Title: ZMO1825 (Nitrogenase molybdenum-iron protein beta chain), Zymomonas mobilis

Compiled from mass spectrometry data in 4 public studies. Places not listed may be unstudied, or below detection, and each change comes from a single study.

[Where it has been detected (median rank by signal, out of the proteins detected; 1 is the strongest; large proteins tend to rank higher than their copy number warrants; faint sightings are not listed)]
cultured cells  rank 580 of 1500 (4 studies, 4 to 970)

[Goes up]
minimal vs rich medium, anaerobic, stationary phase [Zymomonas mobilis ZM4 cells grown in minimal medium with glucose vs Zymomonas mobilis ZM4 cells grown in rich medium with glucose]: quantified only in MMG anaerobic stationary (n=3)
ammonium-limited shift to N2 fixation (2 h) vs ammonium-replete control at 2 h [anaerobic minimal-medium cultures of Zymomonas mobilis ZM4 grown on glucose]: 4.1-fold (n=2)
6 h vs first sample during ammonium-limited shift to N2 fixation [anaerobic minimal-medium cultures of Zymomonas mobilis ZM4 grown on glucose]: 9-fold (n=3)

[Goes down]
oxygen exposure for 30 min vs anaerobic time zero [Zymomonas mobilis ZM4 cultures in minimal glucose medium]: 2-fold (n=3)
oxygen exposure for 60 min vs anaerobic time zero [Zymomonas mobilis ZM4 cultures in minimal glucose medium]: 4.9-fold (n=3)
oxygen exposure for 120 min vs anaerobic time zero [Zymomonas mobilis ZM4 cultures in minimal glucose medium]: 11-fold (n=3)
25% hydrolysate vs minimal medium [Zymomonas mobilis ZM4 cultures grown anaerobically]: 13-fold (n=3)
50% hydrolysate vs minimal medium [Zymomonas mobilis ZM4 cultures grown anaerobically]: 16-fold (n=3)
100% hydrolysate vs minimal medium [Zymomonas mobilis ZM4 cultures grown anaerobically]: 11-fold (n=3)